Title: Mitochondrial-processing peptidase subunit alpha (Pmpca), Rattus norvegicus

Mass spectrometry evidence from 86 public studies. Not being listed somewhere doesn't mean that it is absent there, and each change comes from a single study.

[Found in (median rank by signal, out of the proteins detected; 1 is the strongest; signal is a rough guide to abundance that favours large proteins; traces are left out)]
- left ventricle  #450 of 5400 (1 study)
- right atrium  #560 of 5700 (1 study)
- left atrium  #580 of 5600 (1 study)
- lateral septum  #580 of 3800 (1 study)
- right ventricle  #540 of 3200 (2 studies, 450 to 620)
- atrial cardiomyocytes  #680 of 4400 (1 study)
- cardiomyocytes  #650 of 3500 (4 studies, 590 to 1600)
- spermatids  #720 of 4200 (1 study)
- oligodendrocyte precursor cells  #690 of 3400 (1 study)
- spermatocytes  #820 of 4300 (1 study)
- heart left ventricle  #720 of 3300 (4 studies, 290 to 990)
- kidney tubules  #1100 of 5900 (1 study)
- INS-1 cells  #1000 of 5000 (1 study)
- primitive heart tube  #1200 of 7100 (1 study)
- heart primordium  #1200 of 7200 (1 study)
- heart ventricle  #700 of 2100 (1 study)
- glomerulus  #1300 of 6200 (1 study)
- heart  #750 of 2100 (12 studies, middle half 520 to 910)
- cardiac fibroblasts  #900 of 2800 (1 study)
- frontal cortex  #1300 of 5800 (2 studies, 1200 to 1400)
- neurointermediate lobe of pituitary  #1500 of 7400 (2 studies, 1100 to 1900)
- INS-1 832/13 cells  #1000 of 3200 (1 study)
- RCS cells  #1100 of 3400 (1 study)
- NR8383 macrophages  #690 of 1300 (1 study)
- spinal cord  #1500 of 5500 (4 studies, 980 to 2300)
- INS-1E cells  #2000 of 10000 (1 study)
- liver  #1200 of 3300 (13 studies, middle half 910 to 1400)
- kidney  #1300 of 4000 (6 studies, 920 to 2200)
- Sertoli cells  #1400 of 4400 (1 study)
- R28 cells  #1400 of 4200 (1 study)
- testis  #1200 of 3000 (4 studies, 750 to 1600)
- ovary  #1100 of 2400 (1 study)
- cochlea  #1000 of 2000 (1 study)
- prostate  #1500 of 3900 (1 study)
- medial prefrontal cortex  #1700 of 4500 (1 study)
- cardiomyocyte-neuron co-culture  #1300 of 2500 (1 study)
- skeletal muscle  #1300 of 2600 (2 studies, 810 to 1800)
- NR8383 cells  #1600 of 3700 (2 studies, 720 to 2400)
- spleen  #1300 of 2600 (1 study)
- primary hepatocytes  #1200 of 2200 (1 study)
- cortical neurons  #1900 of 4700 (1 study)
- bone marrow mesenchymal stromal cells  #2400 of 7300 (1 study)
- nucleus accumbens  #2200 of 5900 (2 studies, 1800 to 2700)
- cerebellar white matter  #2100 of 4900 (1 study)
- cultured neuronal cells  #2400 of 6300 (1 study)
- brain  #1700 of 3300 (5 studies, 1200 to 2200)
- cerebellum molecular layer  #2200 of 5100 (1 study)
- thymus  #1900 of 3800 (1 study)
- hippocampus  #2100 of 4600 (8 studies, middle half 1800 to 2500)
- trigeminal ganglion  #2200 of 4800 (1 study)
- submandibular gland  #2300 of 4700 (1 study)
- neocortex  #2000 of 3300 (1 study)
- astrocytes  #2100 of 3700 (1 study)
- PC12 cells  #2300 of 3700 (2 studies, 2200 to 2400)
- medial amygdala  #2700 of 4500 (1 study)
- lung  #3000 of 5100 (3 studies, 1500 to 3300)

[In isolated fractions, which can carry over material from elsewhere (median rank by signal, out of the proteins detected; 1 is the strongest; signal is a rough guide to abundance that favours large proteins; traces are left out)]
- frontal cortex, synaptosomes  #810 of 6700 (1 study)
- INS-1E cells, membranes  #1200 of 9300 (1 study)
- INS-1E cells, nucleus  #2600 of 9300 (1 study)

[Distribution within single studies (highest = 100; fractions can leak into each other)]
- heart 100, testis 83, liver 64, kidney 63, down to lung 19
- kidney 100, testis 99, skeletal muscle 57, lung 27
- fractions of INS-1E cells: membranes 100, whole 60, nucleus 44

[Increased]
- membrane-enriched fraction of rat L6 myoblast cell line differentiated into myotubes; 3 days of differentiation vs undifferentiated myoblasts: 1.6x (n=3)
- membrane-enriched fraction of rat L6 myoblast cell line differentiated into myotubes; 7-day myotubes vs undifferentiated myoblasts: 2x (n=3)

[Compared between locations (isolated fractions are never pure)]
- Rattus norvegicus; cardiac fibroblasts vs cardiomyocytes: 1.7x lower (n=3)
- Rattus norvegicus; kidney vs lung: 3.6x higher (n=8, technical repeats)
- heart tissue of rats; left atrium vs left ventricle: 1.7x lower (n=3)
- Rattus norvegicus; lung vs kidney: 3.9x lower (n=4)
- heart tissue of rats; right atrium vs right ventricle: 1.7x lower (n=3)
- Rattus norvegicus; leg muscle vs kidney: 1.6x lower (n=4)